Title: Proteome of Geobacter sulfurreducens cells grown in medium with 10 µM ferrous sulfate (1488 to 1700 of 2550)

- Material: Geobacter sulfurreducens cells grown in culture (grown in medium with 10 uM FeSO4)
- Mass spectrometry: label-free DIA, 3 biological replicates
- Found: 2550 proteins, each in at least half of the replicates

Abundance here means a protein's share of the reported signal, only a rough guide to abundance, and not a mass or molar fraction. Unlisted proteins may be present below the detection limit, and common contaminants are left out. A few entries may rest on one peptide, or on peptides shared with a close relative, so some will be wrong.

1488. GSU1368 (Nucleotidyl transferase AbiEii/AbiGii toxin family protein) [Q74DE8] | 62 ppm
1489. GSU3263 (Response regulator, PilZ domain-containing) [Q747K2] | 62 ppm
1490. GSU2556 (Peptidase, U32 family) [Q74A35] | 62 ppm
1491. tgt-1 (Queuine tRNA-ribosyltransferase) [Q74DZ0] | 62 ppm
1492. rep (DNA helicase) [I7FK74] | 62 ppm
1493. GSU0544 (SAM-dependent methyltransferase, putative) [Q74FR2] | 62 ppm
1494. GSU0381 (Lipoprotein, putative) [Q74G67] | 62 ppm
1495. sbcD-1 (DNA repair exonuclease SbcCD, D subunit, putative) [Q74D96] | 62 ppm
1496. uup (ATP-binding protein Uup) [Q74EP9] | 62 ppm
1497. msbA (Phospholipid/lipopolysaccharide-flipping ABC transporter MsbA) [Q74AU0] | 62 ppm
1498. GSU1438 (ATPase DUF815, putative) [Q74D81] | 61 ppm
1499. prmA (Ribosomal protein L11 methyltransferase) [Q74G05] | 61 ppm
1500. yqfO (GTP cyclohydrolase 1 type 2 homolog) [Q748C2] | 61 ppm
1501. trmFO (Methylenetetrahydrofolate--tRNA-(uracil-5-)-methyltransferase TrmFO) [Q74A44] | 61 ppm
1502. feoB-1 (Ferrous iron transport protein B) [Q74DD6] | 61 ppm
1503. GSU1281 (Putative ABC transporter ATP-binding protein GSU1281) [Q74DN5] | 61 ppm
1504. GSU1257 (Cytochrome c and periplasmic receptor, 1 heme-binding site) [Q74DQ8] | 61 ppm
1505. GSU1728 (Radical SAM domain iron-sulfur cluster-binding oxidoreductase, putative) [Q74CE6] | 61 ppm
1506. GSU1527 (UPF0597 protein GSU1527) [Q74CZ2] | 60 ppm
1507. feoB-2 (Ferrous iron transport protein B) [Q747J7] | 60 ppm
1508. cheY40H-1 (Response receiver CheY associated with MCPs of class 40H) [Q74AX6] | 60 ppm
1509. GSU1227 (ABC transporter, ATP-binding protein) [Q74DT8] | 60 ppm
1510. GSU2109 (DUF1788 domain-containing protein) [Q74BD2] | 60 ppm
1511. GSU1261 (ABC transporter, ATP-binding protein) [Q74DQ4] | 60 ppm
1512. priA (Primosomal protein N') [Q74GW6] | 60 ppm
1513. GSU0013 (Winged helix-turn-helix transcriptional regulator, MarR family) [Q74H79] | 60 ppm
1514. nth (Endonuclease III) [Q74D69] | 59 ppm
1515. plsY (Glycerol-3-phosphate acyltransferase) [P60926] | 59 ppm
1516. hspA-2 (ATP-independent chaperone, alpha-crystallin/Hsp20 family) [Q74B24] | 59 ppm
1517. GSU1481 (Multidrug resistance efflux pump, RND family, membrane fusion protein EmrA) [Q74D38] | 59 ppm
1518. GSU1260 (ABC transporter, membrane protein) [Q74DQ5] | 59 ppm
1519. GSU3023 (Glycosyltransferase and TPR domain protein) [Q748H9] | 59 ppm
1520. nadK (NAD kinase) [Q74BH6] | 59 ppm
1521. GSU2364 (Mannose-6-phosphate isomerase, putative) [Q74AJ0] | 59 ppm
1522. nuoBCD (NADH-quinone oxidoreductase subunit B/C/D) [Q746S4] | 58 ppm
1523. GSU3202 (Outer membrane lipoprotein carrier/sorting protein LolA) [Q747R3] | 58 ppm
1524. GSU1939 (Sensor histidine kinase cyclic nucleotide phosphodiesterase, GAF, GAF and HD-GYP-related domain-containing) [Q74BT7] | 58 ppm
1525. GSU2008 (Branched-chain amino acid ABC transporter, ATP-binding protein) [Q74BN3] | 58 ppm
1526. GSU1548 (Rubrerythrin domain-containing protein) [Q74CX3] | 58 ppm
1527. uvrA (UvrABC system protein A) [Q747E2] | 58 ppm
1528. GSU0246 (Polysaccharide deacetylase and DUF3473 domain protein) [Q74GK0] | 58 ppm
1529. GSU1613 (Endonuclease III family protein) [Q74CQ9] | 57 ppm
1530. GSU2400 (Acetoacetate decarboxylase family protein) [Q74B18] | 57 ppm
1531. GSU2744 (Membrane protein, major facilitator superfamily) [Q749J8] | 57 ppm
1532. pulF (Type II secretion system inner membrane protein PulF) [Q74C90] | 57 ppm
1533. gmhA (Phosphoheptose isomerase) [Q74BF4] | 57 ppm
1534. GSU1677 (Acyl-(Acyl carrier protein) ligase, acyl carrier, [acyl-]glycerolphosphate acyltransferase fusion protein) [Q74CJ6] | 57 ppm
1535. GSU3562 (Lipoprotein, putative) [I7FKB7] | 57 ppm
1536. GSU2510 (SAM-dependent methyltransferase) [Q74A80] | 57 ppm
1537. GSU1357 (Nucleotide pyrophosphohydrolase) [Q74DF9] | 56 ppm
1538. GSU2945 ((R)-2-hydroxyacyl-CoA dehydratase-radicalizing ATPase) [Q748Q6] | 56 ppm
1539. GSU2221 (ATPase, putative) [Q74AX8] | 56 ppm
1540. uvrB (UvrABC system protein B) [Q747K3] | 56 ppm
1541. livM (Branched-chain amino acid ABC transporter, membrane protein) [Q74CE2] | 56 ppm
1542. pyrD (Dihydroorotate dehydrogenase B (NAD(+)), catalytic subunit) [Q74CB9] | 56 ppm
1543. cheB64H-2 (Protein glutamate methylesterase CheB associated with MCPs of classes 40H and 40+24H, response receiver domain-containing) [I7FIJ8] | 56 ppm
1544. GSU1107 (AMMECR1 family protein) [Q74E57] | 56 ppm
1545. hisN (Inositol-1-monophosphatase) [Q74EM0] | 56 ppm
1546. GSU2010 (CBS domain pair-containing protein) [Q74BN1] | 56 ppm
1547. GSU1146 (Lipoprotein, putative) [Q74E18] | 56 ppm
1548. GSU3127 (Helix-turn-helix transcriptional regulator, AraC family) [Q747Y8] | 56 ppm
1549. hflX (GTPase HflX) [Q74EF3] | 56 ppm
1550. lpdA-3 (Hg(II) reductase) [Q746U4] | 55 ppm
1551. GSU0154 (NUDIX hydrolase, type 15) [Q74GU1] | 55 ppm
1552. corA-2 (Magnesium transport protein CorA) [Q747E5] | 55 ppm
1553. pilV-2 (Type IV pilus minor pilin PilV) [Q74BK5] | 55 ppm
1554. GSU0303 (Sensor protein, DUF3365, HAMP and PAS domain-containing, heme-binding) [Q74GE3] | 55 ppm
1555. GSU2477 (Radical SAM domain iron-sulfur cluster-binding oxidoreductase with cobalamin-binding domain and TPR domains) [Q74AB3] | 55 ppm
1556. copA (Copper-translocating P-type ATPase) [Q74B10] | 54 ppm
1557. GSU3545 (SAM-dependent methyltransferase) [I7EP71] | 54 ppm
1558. mcp44H (Methyl-accepting chemotaxis sensory transducer, class 44H) [Q747R9] | 54 ppm
1559. GSU1977 (Glycosyltransferase, CESA-like subfamily) [Q74BR4] | 54 ppm
1560. GSU3619 (Uncharacterized protein) [I7FKH0] | 54 ppm
1561. bioA (Adenosylmethionine-8-amino-7-oxononanoate aminotransferase) [Q74CT9] | 54 ppm
1562. GSU0477 (HAD superfamily hydrolase) [Q74FX5] | 54 ppm
1563. GSU3111 (Lipoprotein) [Q748A4] | 54 ppm
1564. truD (tRNA pseudouridine synthase D) [P60347] | 54 ppm
1565. lnt (Apolipoprotein N-acyltransferase) [P61035] | 54 ppm
1566. GSU1206 (Metal-dependent phosphohydrolase, putative) [Q74DV9] | 53 ppm
1567. rsmI (Ribosomal RNA small subunit methyltransferase I) [Q74FF6] | 53 ppm
1568. uppS (Isoprenyl transferase) [P60482] | 53 ppm
1569. ppk-2 (Polyphosphate-dependent AMP kinase) [Q74F81] | 53 ppm
1570. smc (Chromosome partition protein Smc) [G5EBD4] | 53 ppm
1571. pilY1-2 (Type IV pilus assembly protein PilY1) [Q74BK3] | 53 ppm
1572. GSU0239 (Acyl-CoA thioesterase) [Q74GK7] | 53 ppm
1573. GSU1404 (Radical SAM domain iron-sulfur cluster-binding oxidoreductase) [Q74DB3] | 53 ppm
1574. nrdR (Transcriptional repressor NrdR) [Q74CI6] | 53 ppm
1575. GSU1457 (Polysaccharide deacetylase domain protein) [Q74D62] | 53 ppm
1576. GSU1900 (ABC transporter permease) [Q74BX8] | 52 ppm
1577. xseB (Exodeoxyribonuclease 7 small subunit) [Q74CA8] | 52 ppm
1578. GSU1609 (Efflux pump, RND family, outer membrane protein) [Q74CR3] | 52 ppm
1579. GSU0011 (ABC transporter, ATP-binding protein) [Q74H81] | 52 ppm
1580. gspF (General secretion pathway protein F) [Q74GB9] | 52 ppm
1581. rpoE (RNA polymerase sigma-24 factor, putative) [Q74F88] | 52 ppm
1582. GSU2245 (UDP-2-acetamido-2,6-dideoxy-beta-L-mannose 2-epimerase, putative) [Q74AV5] | 52 ppm
1583. GSU2812 (Glutaredoxin family protein) [Q749D1] | 52 ppm
1584. GSU3185 (Uncharacterized protein) [Q747T0] | 52 ppm
1585. trmJ (tRNA (cytidine/uridine-2'-O-)-methyltransferase TrmJ) [Q74D44] | 52 ppm
1586. GSU0164 (HTH marR-type domain-containing protein) [Q74GT1] | 52 ppm
1587. cse2 (CRISPR processing complex protein CasB) [Q74DD0] | 52 ppm
1588. lpdA-2 (Dihydrolipoyl dehydrogenase) [Q74A03] | 51 ppm
1589. dtd (D-aminoacyl-tRNA deacylase) [Q74FT1] | 51 ppm
1590. GSU0201 (Aerobic-type carbon monoxide dehydrogenase, large subunit-like protein) [Q74GP5] | 51 ppm
1591. aroK (Shikimate kinase) [Q74BL5] | 51 ppm
1592. GSU1320 (Sigma-54-dependent transcriptional response regulator) [Q74DJ6] | 51 ppm
1593. recQ (DNA helicase) [Q74ER2] | 51 ppm
1594. GSU2107 (Site-specific DNA-methyltransferase (adenine-specific)) [Q74BD4] | 51 ppm
1595. GSU2256 (ADP-heptose--lipopolysaccharide heptosyltransferase) [Q74AU4] | 51 ppm
1596. tgt-2 (Queuine tRNA-ribosyltransferase) [Q749X3] | 50 ppm
1597. GSU1943 (PEP motif-containing protein, putative exosortase substrate) [Q74BT3] | 50 ppm
1598. cpkA (Carbamate kinase) [Q74AA3] | 50 ppm
1599. GSU3405 (Amino acid ABC transporter, membrane protein) [Q746W3] | 50 ppm
1600. GSU0659 (Polysaccharide deacetylase domain protein) [Q74FF0] | 50 ppm
1601. GSU0690 (rRNA methyltransferase, putative) [Q74FB9] | 50 ppm
1602. GSU1748 (Uncharacterized RNA methyltransferase GSU1748) [Q74CC6] | 50 ppm
1603. GSU1444 (ABC transporter, periplasmic substrate-binding protein) [Q74D75] | 50 ppm
1604. GSU1089 (Iron-sulfur cluster-binding oxidoreductase) [Q74E75] | 50 ppm
1605. fnr-2 (Transcriptional regulator, Crp/Fnr family) [Q74BP9] | 50 ppm
1606. GSU1153 (Outer membrane lipoprotein) [Q74E11] | 50 ppm
1607. GSU1330 (Metal ion efflux pump, RND family, outer membrane protein) [Q74DI6] | 50 ppm
1608. hpnA (NAD-dependent nucleoside diphosphate-sugar epimerase/dehydratase) [Q74FC2] | 50 ppm
1609. shc-1 (Squalene cyclase) [Q74FC1] | 50 ppm
1610. acpH (Acyl carrier protein phosphodiesterase, putative) [Q74DY1] | 50 ppm
1611. bkdF (Dihydrolipoamide acetyltransferase component of pyruvate dehydrogenase complex) [Q749T6] | 49 ppm
1612. lpxK (Tetraacyldisaccharide 4'-kinase) [Q74AU2] | 49 ppm
1613. GSU1710 (Integrase family protein) [I7FID9] | 49 ppm
1614. ribF (Riboflavin biosynthesis protein) [Q74D32] | 49 ppm
1615. lpxH (UDP-N-2, O-3-di-(3-hydroxyacyl)glucosamine/UDP-N-2, N-3-di-(3-hydroxyacyl)glucosediamine pyrophosphatase) [Q74B29] | 49 ppm
1616. GSU0692 (Carbohydrate kinase, PfkB family) [Q74FB7] | 49 ppm
1617. GSU1293 (Helix-turn-helix transcriptional response regulator, LuxR family) [Q74DM3] | 49 ppm
1618. GSU3420 (Lipid A biosynthesis acyltransferase) [Q746U8] | 49 ppm
1619. GSU2789 (Histidine kinase) [Q749F4] | 49 ppm
1620. cse3 (CRISPR processing complex protein CasE) [Q74DC7] | 49 ppm
1621. GSU1088 (Quinone biosynthesis kinase AarF, putative) [Q74E76] | 48 ppm
1622. GSU3088 (Cys-tRNA(Pro)/Cys-tRNA(Cys) deacylase) [Q748B9] | 48 ppm
1623. mutL (DNA mismatch repair protein MutL) [Q74BP0] | 48 ppm
1624. recR (Recombination protein RecR) [Q74GZ7] | 48 ppm
1625. rpsU1 (Small ribosomal subunit protein bS21A) [Q74EQ6] | 48 ppm
1626. sbcD-2 (DNA repair exonuclease SbcCD, D subunit, putative) [Q74CF0] | 48 ppm
1627. GSU2925 ((R)-2-hydroxyacyl-CoA dehydratase) [Q748S6] | 48 ppm
1628. GSU1694 (HAD superfamily hydrolase) [Q74CH9] | 48 ppm
1629. gnfR (Nitrogen fixation transcript antitermination response regulator, ANTAR domain-containing) [Q749C1] | 48 ppm
1630. GSU2466 (TIGR04442 family protein) [Q74AC4] | 48 ppm
1631. panE (2-dehydropantoate 2-reductase) [Q749Q9] | 48 ppm
1632. GSU0747 (Bacteriocin-protection, YdeI or OmpD-Associated) [Q74F62] | 48 ppm
1633. GSU0464 (S4 domain protein) [Q74FY8] | 48 ppm
1634. GSU2244 (Glycosyltransferase) [Q74AV6] | 48 ppm
1635. GSU0584 (DAC domain-containing protein) [Q74FM2] | 48 ppm
1636. xth (Exodeoxyribonuclease III) [Q74CY2] | 48 ppm
1637. GSU1740 (Cytochrome c, 1 heme-binding site) [Q74CD4] | 47 ppm
1638. GSU3410 (Holin) [Q746V8] | 47 ppm
1639. panB (3-methyl-2-oxobutanoate hydroxymethyltransferase) [Q74CG8] | 47 ppm
1640. GSU1039 (Sigma-54-dependent sensor transcriptional response regulator, PAS domain-containing) [Q74EC4] | 47 ppm
1641. GSU0212 (ABC transporter, ATP-binding protein) [Q74GN4] | 47 ppm
1642. GSU0474 (Sensor diguanylate cyclase/phosphodiesterase, PAS and PAS domain-containing) [Q74FX8] | 47 ppm
1643. GSU1284 (Cytochrome c, 1 heme-binding site) [Q74DN2] | 47 ppm
1644. GSU2624 (Peptide ABC transporter, ATP-binding protein) [Q749W8] | 47 ppm
1645. GSU0397 (Metal-dependent hydrolase, beta-lactamase superfamily II) [Q74G52] | 47 ppm
1646. cbiG (Cobalt-precorrin-5A hydrolase) [Q748K8] | 47 ppm
1647. GSU2362 (Winged helix-turn-helix transcriptional regulator, MarR family) [Q74AJ2] | 47 ppm
1648. GSU0572 (Hydrolase, putative, cyclic phosphodiesterase-like domain-containing) [Q74FN4] | 47 ppm
1649. gspM (Type II secretion system protein GspM, putative) [Q74GC6] | 47 ppm
1650. nudF (ADP-ribose pyrophosphatase) [Q747B3] | 46 ppm
1651. GSU3258 (Uncharacterized protein) [Q747K7] | 46 ppm
1652. GSU1306 (Phosphotransferase, PolIIIAc domain-containing, putative) [Q74DL0] | 46 ppm
1653. nuoA2 (NADH-quinone oxidoreductase subunit A 2) [Q746S3] | 46 ppm
1654. kdtA (3-deoxy-D-manno-octulosonic acid transferase) [Q74AU1] | 46 ppm
1655. GSU0953 (Lipoprotein, putative) [Q74EK9] | 46 ppm
1656. GSU2641 (PATAN domain GTPase-activating protein, putative) [Q749V1] | 46 ppm
1657. cheB1 (Protein-glutamate methylesterase/protein-glutamine glutaminase 1) [P62638] | 46 ppm
1658. hyaS (Periplasmically oriented, membrane-bound) [Q74GX1] | 46 ppm
1659. GSU1018 (Uncharacterized protein) [Q74EE4] | 45 ppm
1660. GSU2791 (UPF0145 protein GSU2791) [Q749F2] | 45 ppm
1661. GSU2285 (Membrane-associated metal-dependent phosphohydrolase, HDc domain-containing) [Q74AR7] | 45 ppm
1662. GSU2251 (Glyco_trans_4-like_N domain-containing protein) [Q74AU9] | 45 ppm
1663. GSU2253 (Glycosyltransferase, YqgM-like family) [Q74AU7] | 45 ppm
1664. GSU0694 (HAD superfamily hydrolase) [Q74FB5] | 45 ppm
1665. GSU2409 (ATP-independent chaperone, alpha-crystallin/Hsp20 family) [Q74B23] | 45 ppm
1666. GSU1237 (FAD-dependent pyridine nucleotide-disulfide oxidoreductase family protein) [Q74DS8] | 45 ppm
1667. nuoF-2 (NADH dehydrogenase I, F subunit) [Q746S7] | 45 ppm
1668. GSU1962 (Glycosyltransferase) [Q74B40] | 45 ppm
1669. GSU0456 (Exporter, putative) [Q74FZ6] | 45 ppm
1670. GSU0709 (KAP NTPase domain-containing protein) [Q74FA0] | 45 ppm
1671. cheD3 (Probable chemoreceptor glutamine deamidase CheD 3) [Q747R4] | 45 ppm
1672. miaB (tRNA-2-methylthio-N(6)-dimethylallyladenosine synthase) [Q74B44] | 45 ppm
1673. GSU2753 (Sigma-54-dependent transcriptional response regulator) [Q749I9] | 45 ppm
1674. hdrC (Heterodisulfide oxidoreductase, iron-sulfur cluster-binding subunit C) [Q74H01] | 44 ppm
1675. mscS-1 (Small-conductance mechanosensitive ion channel) [Q74CP0] | 44 ppm
1676. GSU0883 (Ligand-gated TonB-dependent outer membrane channel) [Q74ES6] | 44 ppm
1677. GSU2623 (Peptide ABC transporter, ATP-binding protein) [Q749W9] | 44 ppm
1678. ssb-2 (Single-stranded DNA-binding protein) [Q747Z8] | 44 ppm
1679. cobU (Bifunctional adenosylcobalamin biosynthesis protein) [Q748J2] | 44 ppm
1680. phoB (Winged-helix phosphate transcriptional response regulator) [Q74E62] | 44 ppm
1681. GSU2250 (Glycosyltransferase, group 1 family protein) [Q74AV0] | 44 ppm
1682. GSU3288 (YgdL family protein) [Q747H8] | 44 ppm
1683. GSU1655 (Histidine kinase) [Q74CL8] | 44 ppm
1684. GSU1047 (SAM-dependent methyltransferase, putative) [Q74EB6] | 44 ppm
1685. GSU1016 (Uncharacterized transporter GSU1016) [Q74EE6] | 43 ppm
1686. GSU0696 (Oxidoreductase, short-chain dehydrogenase/reductase family) [Q74FB3] | 43 ppm
1687. GSU2257 (UPF0434 protein GSU2257) [Q74AU3] | 43 ppm
1688. cheR40H (Chemotaxis protein methyltransferase) [Q74AY4] | 43 ppm
1689. GSU3484 (ABC transporter, ATP-binding protein) [I7F9E4] | 43 ppm
1690. bioC (Malonyl-[acyl-carrier protein] O-methyltransferase) [Q749W5] | 43 ppm
1691. GSU1162 (ABC transporter, ATP-binding protein) [Q74E02] | 43 ppm
1692. yacG (DNA gyrase inhibitor YacG) [Q74DU7] | 43 ppm
1693. glcD-2 (D-lactate/glycolate dehydrogenase, FAD-binding protein, putative) [Q74CQ0] | 43 ppm
1694. GSU0168 (Fic family protein) [Q74GS7] | 43 ppm
1695. cheB2 (Protein-glutamate methylesterase/protein-glutamine glutaminase 2) [P62639] | 43 ppm
1696. GSU1536 (Uncharacterized protein) [Q74CY5] | 42 ppm
1697. GSU0929 (Rubredoxin) [Q74EN3] | 42 ppm
1698. GSU2196 (Aminopeptidase, M42 family) [Q74B46] | 42 ppm
1699. GSU0775 (Histidine kinase) [Q74F34] | 42 ppm
1700. ispE (4-diphosphocytidyl-2-C-methyl-D-erythritol kinase) [Q74FE9] | 42 ppm